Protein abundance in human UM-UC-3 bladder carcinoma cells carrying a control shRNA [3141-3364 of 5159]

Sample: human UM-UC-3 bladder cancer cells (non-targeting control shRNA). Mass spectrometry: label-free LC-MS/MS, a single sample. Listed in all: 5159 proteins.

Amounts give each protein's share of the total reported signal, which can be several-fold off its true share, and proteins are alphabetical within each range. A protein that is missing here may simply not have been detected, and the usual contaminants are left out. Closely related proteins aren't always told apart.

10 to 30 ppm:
- ABCB10 (ATP-binding cassette sub-family B member 10, mitochondrial) [Q9NRK6]
- ABHD11 (sn-1-specific diacylglycerol lipase ABHD11) [Q8NFV4]
- ABHD12 (Lysophosphatidylserine lipase ABHD12) [Q8N2K0]
- ACADSB (Short/branched chain specific acyl-CoA dehydrogenase, mitochondrial) [P45954]
- ACAP2 (Arf-GAP with coiled-coil, ANK repeat and PH domain-containing protein 2) [Q15057]
- AGPAT5 (1-acyl-sn-glycerol-3-phosphate acyltransferase epsilon) [Q9NUQ2]
- ALDOC (Fructose-bisphosphate aldolase C) [P09972]
- ALG8 (Dolichyl pyrophosphate Glc1Man9GlcNAc2 alpha-1,3-glucosyltransferase) [Q9BVK2]
- APOBEC3C (DNA dC->dU-editing enzyme APOBEC-3C) [Q9NRW3]
- APP (Amyloid-beta precursor protein) [P05067]
- ARFGEF2 (Brefeldin A-inhibited guanine nucleotide-exchange protein 2) [Q9Y6D5]
- ARHGAP35 (Rho GTPase-activating protein 35) [Q9NRY4]
- ARIH1 (E3 ubiquitin-protein ligase ARIH1) [Q9Y4X5]
- ARMT1 (Damage-control phosphatase ARMT1) [Q9H993]
- ASH2L (Set1/Ash2 histone methyltransferase complex subunit ASH2) [Q9UBL3]
- ATP13A1 (Endoplasmic reticulum transmembrane helix translocase) [Q9HD20]
- ATP6V0D1 (V-type proton ATPase subunit d 1) [P61421]
- ATP6V1D (V-type proton ATPase subunit D) [Q9Y5K8]
- BABAM2 (BRISC and BRCA1-A complex member 2) [Q9NXR7]
- BICD2 (Protein bicaudal D homolog 2) [Q8TD16]
- BIN1 (Myc box-dependent-interacting protein 1) [O00499]
- BIN3 (Bridging integrator 3) [Q9NQY0]
- BRCC3 (Lys-63-specific deubiquitinase BRCC36) [P46736]
- C19orf25 (UPF0449 protein C19orf25) [Q9UFG5]
- CCDC25 (Coiled-coil domain-containing protein 25) [Q86WR0]
- CCDC9 (Coiled-coil domain-containing protein 9) [Q9Y3X0]
- CD63 (CD63 antigen) [P08962]
- CDC42EP1 (Cdc42 effector protein 1) [Q00587]
- CDS2 (Phosphatidate cytidylyltransferase 2) [O95674]
- CENPH (Centromere protein H) [Q9H3R5]
- CFAP298 (Cilia- and flagella-associated protein 298) [P57076]
- CHCHD6 (MICOS complex subunit MIC25) [Q9BRQ6]
- CHMP2B (Charged multivesicular body protein 2b) [Q9UQN3]
- CHUK (Inhibitor of nuclear factor kappa-B kinase subunit alpha) [O15111]
- CLASP2 (CLIP-associating protein 2) [O75122]
- CLP1 (Polyribonucleotide 5'-hydroxyl-kinase Clp1) [Q92989]
- CNOT7 (CCR4-NOT transcription complex subunit 7) [Q9UIV1]
- COASY (Bifunctional coenzyme A synthase) [Q13057]
- COG1 (Conserved oligomeric Golgi complex subunit 1) [Q8WTW3]
- COG2 (Conserved oligomeric Golgi complex subunit 2) [Q14746]
- COMMD10 (COMM domain-containing protein 10) [Q9Y6G5]
- COMMD9 (COMM domain-containing protein 9) [Q9P000]
- CTCF (Transcriptional repressor CTCF) [P49711]
- CTTNBP2NL (CTTNBP2 N-terminal-like protein) [Q9P2B4]
- CUSTOS (Protein CUSTOS) [Q96C57]
- DCAF7 (DDB1- and CUL4-associated factor 7) [P61962]
- DCTPP1 (dCTP pyrophosphatase 1) [Q9H773]
- DHRS4 (Dehydrogenase/reductase SDR family member 4) [Q9BTZ2]
- DNAAF10 (Dynein axonemal assembly factor 10) [Q96MX6]
- DPAGT1 (UDP-N-acetylglucosamine--dolichyl-phosphate N-acetylglucosaminephosphotransferase) [Q9H3H5]
- EIF1AD (Probable RNA-binding protein EIF1AD) [Q8N9N8]
- EIF2AK4 (eIF-2-alpha kinase GCN2) [Q9P2K8]
- ELOA (Elongin-A) [Q14241]
- ELP4 (Elongator complex protein 4) [Q96EB1]
- ENO2 (Gamma-enolase) [P09104]
- ERRFI1 (ERBB receptor feedback inhibitor 1) [Q9UJM3]
- FAM111B (Serine protease FAM111B) [Q6SJ93]
- FARS2 (Phenylalanine--tRNA ligase, mitochondrial) [O95363]
- FASTKD2 (FAST kinase domain-containing protein 2, mitochondrial) [Q9NYY8]
- FASTKD5 (FAST kinase domain-containing protein 5, mitochondrial) [Q7L8L6]
- FBLIM1 (Filamin-binding LIM protein 1) [Q8WUP2]
- FNDC3B (Fibronectin type III domain-containing protein 3B) [Q53EP0]
- FNTB (Protein farnesyltransferase subunit beta) [P49356]
- FOXRED1 (FAD-dependent oxidoreductase domain-containing protein 1) [Q96CU9]
- FRYL (Protein furry homolog-like) [O94915]
- GABARAPL2 (Gamma-aminobutyric acid receptor-associated protein-like 2) [P60520]
- GALE (UDP-glucose 4-epimerase) [Q14376]
- GALNT7 (N-acetylgalactosaminyltransferase 7) [Q86SF2]
- GOLGA2 (Golgin subfamily A member 2) [Q08379]
- GOSR2 (Golgi SNAP receptor complex member 2) [O14653]
- GRIPAP1 (GRIP1-associated protein 1) [Q4V328]
- GSDMD (Gasdermin-D) [P57764]
- GSK3A (Glycogen synthase kinase-3 alpha) [P49840]
- GTPBP10 (GTP-binding protein 10) [A4D1E9]
- HARS2 (Histidine--tRNA ligase, mitochondrial) [P49590]
- HDAC7 (Histone deacetylase 7) [Q8WUI4]
- HIBCH (3-hydroxyisobutyryl-CoA hydrolase, mitochondrial) [Q6NVY1]
- HMGA1 (High mobility group protein HMG-I/HMG-Y) [P17096]
- HSDL2 (Hydroxysteroid dehydrogenase-like protein 2) [Q6YN16]
- HSF1 (Heat shock factor protein 1) [Q00613]
- HUS1 (Checkpoint protein HUS1) [O60921]
- IFI35 (Interferon-induced 35 kDa protein) [P80217]
- INTS4 (Integrator complex subunit 4) [Q96HW7]
- IRF2BP1 (Interferon regulatory factor 2-binding protein 1) [Q8IU81]
- ITPRIP (Inositol 1,4,5-trisphosphate receptor-interacting protein) [Q8IWB1]
- KAT7 (Histone acetyltransferase KAT7) [O95251]
- KCMF1 (E3 ubiquitin-protein ligase KCMF1) [Q9P0J7]
- KIF15 (Kinesin-like protein KIF15) [Q9NS87]
- KLHDC4 (Kelch domain-containing protein 4) [Q8TBB5]
- LAMTOR3 (Ragulator complex protein LAMTOR3) [Q9UHA4]
- LGALS3 (Galectin-3) [P17931]
- LLPH (Protein LLP homolog) [Q9BRT6]
- LPCAT1 (Lysophosphatidylcholine acyltransferase 1) [Q8NF37]
- LSM12 (Protein LSM12) [Q3MHD2]
- LYRM2 (LYR motif-containing protein 2) [Q9NU23]
- LYRM4 (LYR motif-containing protein 4) [Q9HD34]
- MAP7D3 (MAP7 domain-containing protein 3) [Q8IWC1]
- MAPKAPK3 (MAP kinase-activated protein kinase 3) [Q16644]
- MAVS (Mitochondrial antiviral-signaling protein) [Q7Z434]
- MBOAT7 (Membrane-bound acylglycerophosphatidylinositol O-acyltransferase MBOAT7) [Q96N66]
- MED27 (Mediator of RNA polymerase II transcription subunit 27) [Q6P2C8]
- MELK (Maternal embryonic leucine zipper kinase) [Q14680]
- MET (Hepatocyte growth factor receptor) [P08581]
- MMP14 (Matrix metalloproteinase-14) [P50281]
- MRPL14 (Large ribosomal subunit protein uL14m) [Q6P1L8]
- MRPL20 (Large ribosomal subunit protein bL20m) [Q9BYC9]
- MRPL55 (Large ribosomal subunit protein mL55) [Q7Z7F7]
- MRPS12 (Small ribosomal subunit protein uS12m) [O15235]
- MRPS18C (Small ribosomal subunit protein bS18m) [Q9Y3D5]
- MT-ND4 (NADH-ubiquinone oxidoreductase chain 4) [P03905]
- MVD (Diphosphomevalonate decarboxylase) [P53602]
- MYO5A (Unconventional myosin-Va) [Q9Y4I1]
- NDUFA2 (NADH dehydrogenase [ubiquinone] 1 alpha subcomplex subunit 2) [O43678]
- NDUFAF7 (Protein arginine methyltransferase NDUFAF7, mitochondrial) [Q7L592]
- NDUFB4 (NADH dehydrogenase [ubiquinone] 1 beta subcomplex subunit 4) [O95168]
- NEDD1 (Protein NEDD1) [Q8NHV4]
- NF1 (Neurofibromin) [P21359]
- NFAT5 (Nuclear factor of activated T-cells 5) [O94916]
- NHERF1 (Na(+)/H(+) exchange regulatory cofactor NHE-RF1) [O14745]
- NIT1 (Deaminated glutathione amidase) [Q86X76]
- NOA1 (Nitric oxide-associated protein 1) [Q8NC60]
- NPTN (Neuroplastin) [Q9Y639]
- NT5C3A (Cytosolic 5'-nucleotidase 3A) [Q9H0P0]
- NUDT1 (Oxidized purine nucleoside triphosphate hydrolase) [P36639]
- NUDT10 (Diphosphoinositol polyphosphate phosphohydrolase 3-alpha) [Q8NFP7]
- OAS3 (2'-5'-oligoadenylate synthase 3) [Q9Y6K5]
- OCRL (Inositol polyphosphate 5-phosphatase OCRL) [Q01968]
- PANK4 (4'-phosphopantetheine phosphatase) [Q9NVE7]
- PANX1 (Pannexin-1) [Q96RD7]
- PCYT2 (Ethanolamine-phosphate cytidylyltransferase) [Q99447]
- PDXK (Pyridoxal kinase) [O00764]
- PDXP (Chronophin) [Q96GD0]
- PFKL (ATP-dependent 6-phosphofructokinase, liver type) [P17858]
- PHKA1 (Phosphorylase b kinase regulatory subunit alpha, skeletal muscle isoform) [P46020]
- PIGK (GPI-anchor transamidase) [Q92643]
- PIGS (GPI-anchor transamidase component PIGS) [Q96S52]
- PISD (Phosphatidylserine decarboxylase proenzyme, mitochondrial) [Q9UG56]
- PLPP2 (Phospholipid phosphatase 2) [O43688]
- POLE3 (DNA polymerase epsilon subunit 3) [Q9NRF9]
- PPP3CA (Protein phosphatase 3 catalytic subunit alpha) [Q08209]
- PPP3R1 (Calcineurin subunit B type 1) [P63098]
- PRKAB1 (5'-AMP-activated protein kinase subunit beta-1) [Q9Y478]
- PRKACB (cAMP-dependent protein kinase catalytic subunit beta) [P22694]
- PRPF38B (Pre-mRNA-splicing factor 38B) [Q5VTL8]
- PTDSS2 (Phosphatidylserine synthase 2) [Q9BVG9]
- PTMA (Prothymosin alpha) [P06454]
- PTPN12 (Tyrosine-protein phosphatase non-receptor type 12) [Q05209]
- QPCTL (Glutaminyl-peptide cyclotransferase-like protein) [Q9NXS2]
- QTRT1 (Queuine tRNA-ribosyltransferase catalytic subunit 1) [Q9BXR0]
- RAB12 (Ras-related protein Rab-12) [Q6IQ22]
- RAB3GAP1 (Rab3 GTPase-activating protein catalytic subunit) [Q15042]
- RAF1 (RAF proto-oncogene serine/threonine-protein kinase) [P04049]
- RALBP1 (RalA-binding protein 1) [Q15311]
- RBBP9 (Serine hydrolase RBBP9) [O75884]
- RBL1 (Retinoblastoma-like protein 1) [P28749]
- RBM19 (Probable RNA-binding protein 19) [Q9Y4C8]
- RBM5 (RNA-binding protein 5) [P52756]
- RECQL4 (ATP-dependent DNA helicase Q4) [O94761]
- REEP4 (Receptor expression-enhancing protein 4) [Q9H6H4]
- RIDA (2-iminobutanoate/2-iminopropanoate deaminase) [P52758]
- RIMOC1 (RAB7A-interacting MON1-CCZ1 complex subunit 1) [A6NDU8]
- RPP38 (Ribonuclease P protein subunit p38) [P78345]
- RPS6KA4 (Ribosomal protein S6 kinase alpha-4) [O75676]
- RXRB (Retinoic acid receptor RXR-beta) [P28702]
- SCAMP4 (Secretory carrier-associated membrane protein 4) [Q969E2]
- SCCPDH (Saccharopine dehydrogenase-like oxidoreductase) [Q8NBX0]
- SENP3 (Sentrin-specific protease 3) [Q9H4L4]
- SERPINE1 (Plasminogen activator inhibitor 1) [P05121]
- SHC1 (SHC-transforming protein 1) [P29353]
- SLC25A19 (Mitochondrial thiamine pyrophosphate carrier) [Q9HC21]
- SLC25A32 (Solute carrier family 25 member 32) [Q9H2D1]
- SLC4A7 (Sodium bicarbonate cotransporter 3) [Q9Y6M7]
- SLC7A5 (Large neutral amino acids transporter small subunit 1) [Q01650]
- SMAD5 (Mothers against decapentaplegic homolog 5) [Q99717]
- SMG9 (Nonsense-mediated mRNA decay factor SMG9) [Q9H0W8]
- SMURF1 (E3 ubiquitin-protein ligase SMURF1) [Q9HCE7]
- SNAP29 (Synaptosomal-associated protein 29) [O95721]
- SP100 (Nuclear autoantigen Sp-100) [P23497]
- SQLE (Squalene monooxygenase) [Q14534]
- STAMBP (STAM-binding protein) [O95630]
- STEAP3 (Metalloreductase STEAP3) [Q658P3]
- STRIP1 (Striatin-interacting protein 1) [Q5VSL9]
- STUB1 (E3 ubiquitin-protein ligase CHIP) [Q9UNE7]
- STX7 (Syntaxin-7) [O15400]
- STX8 (Syntaxin-8) [Q9UNK0]
- SUMO4 (Small ubiquitin-related modifier 4) [Q6EEV6]
- TACC2 (Transforming acidic coiled-coil-containing protein 2) [O95359]
- TBC1D23 (TBC1 domain family member 23) [Q9NUY8]
- TBCC (Tubulin-specific chaperone C) [Q15814]
- TBP (TATA-box-binding protein) [P20226]
- TEX264 (Testis-expressed protein 264) [Q9Y6I9]
- THOC7 (THO complex subunit 7) [Q6I9Y2]
- TIA1 (Cytotoxic granule associated RNA binding protein TIA1) [P31483]
- TIGAR (Fructose-2,6-bisphosphatase TIGAR) [Q9NQ88]
- TIMM17A (Mitochondrial import inner membrane translocase subunit Tim17-A) [Q99595]
- TIMM21 (Mitochondrial import inner membrane translocase subunit Tim21) [Q9BVV7]
- TMEM165 (Putative divalent cation/proton antiporter TMEM165) [Q9HC07]
- TMEM263 (Transmembrane protein 263) [Q8WUH6]
- TMF1 (TATA element modulatory factor) [P82094]
- TONSL (Tonsoku-like protein) [Q96HA7]
- TOP1MT (DNA topoisomerase I, mitochondrial) [Q969P6]
- TOR1AIP2 (Torsin-1A-interacting protein 2) [Q8NFQ8]
- TPP1 (Tripeptidyl-peptidase 1) [O14773]
- TRABD (TraB domain-containing protein) [Q9H4I3]
- TRMT1L (tRNA (guanine(27)-N(2))-dimethyltransferase) [Q7Z2T5]
- TSSC4 (U5 small nuclear ribonucleoprotein TSSC4) [Q9Y5U2]
- UBAC2 (Ubiquitin-associated domain-containing protein 2) [Q8NBM4]
- UBL7 (Ubiquitin-like protein 7) [Q96S82]
- UGT8 (2-hydroxyacylsphingosine 1-beta-galactosyltransferase) [Q16880]
- USP1 (Ubiquitin carboxyl-terminal hydrolase 1) [O94782]
- USP36 (Ubiquitin carboxyl-terminal hydrolase 36) [Q9P275]
- USP8 (Ubiquitin carboxyl-terminal hydrolase 8) [P40818]
- VPS11 (Vacuolar protein sorting-associated protein 11 homolog) [Q9H270]
- VPS52 (Vacuolar protein sorting-associated protein 52 homolog) [Q8N1B4]
- WBP4 (WW domain-binding protein 4) [O75554]
- WDR76 (WD repeat-containing protein 76) [Q9H967]
- WLS (Protein wntless homolog) [Q5T9L3]
- ZBTB8OS (Protein archease) [Q8IWT0]
- ZFYVE16 (Zinc finger FYVE domain-containing protein 16) [Q7Z3T8]
- ZMYM4 (Zinc finger MYM-type protein 4) [Q5VZL5]
- ZNF148 (Zinc finger protein 148) [Q9UQR1]
- ZNF384 (Zinc finger protein 384) [Q8TF68]
- ZNF512 (Zinc finger protein 512) [Q96ME7]
- ZNHIT6 (Box C/D snoRNA protein 1) [Q9NWK9]